# exc-15 (NADP-dependent oxidoreductase domain-containing protein) in Caenorhabditis elegans

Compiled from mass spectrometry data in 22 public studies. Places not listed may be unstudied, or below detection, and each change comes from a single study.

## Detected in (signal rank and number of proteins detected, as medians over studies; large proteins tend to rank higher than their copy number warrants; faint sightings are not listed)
whole animal  rank 300 of 4700 (4 studies, 140 to 1100)
whole organism  rank 300 of 4300 (4 studies, 260 to 490)
gonad  rank 260 of 2500 (1 study)
L4 larva  rank 230 of 1700 (1 study)
whole body  rank 240 of 1200 (5 studies, 190 to 520)
young adult  rank 390 of 3000 (2 studies, 190 to 600)
intestine  rank 380 of 2100 (1 study)
adult worm  rank 390 of 2100 (1 study)
whole worm  rank 560 of 1400 (1 study)

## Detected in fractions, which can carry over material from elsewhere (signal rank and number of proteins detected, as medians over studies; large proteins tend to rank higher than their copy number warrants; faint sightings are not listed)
whole-animal lysate, soluble fraction  rank 110 of 4000 (1 study)
whole animal, insoluble fraction  rank 270 of 3900 (1 study)
whole-animal lysate, insoluble fraction  rank 320 of 2700 (1 study)
whole animal, polysomes  rank 540 of 2900 (1 study)

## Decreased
single whole adult Caenorhabditis elegans worms | adult day 10 vs adult day 1 | 1.9x (n=10)
single whole adult Caenorhabditis elegans worms | adult day 10 vs adult day 5 | 2.4x (n=10)
insoluble protein aggregates from Caenorhabditis elegans | day 6 vs day 0, wild type | 2.9x (n=3)
whole 4-day-old adult Caenorhabditis elegans EG1285 unc-47p::GFP GABAergic reporter worms | 200 µg/mL silica nanoparticles vs water mock control | 1.8x (n=6)

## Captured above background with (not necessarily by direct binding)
immunoprecipitates from wild-type Caenorhabditis elegans at day 5 of adulthood | anti-Lys48-linked polyubiquitin IP vs anti-FLAG control IP | quantified only in K48 polyUb IP (n=3)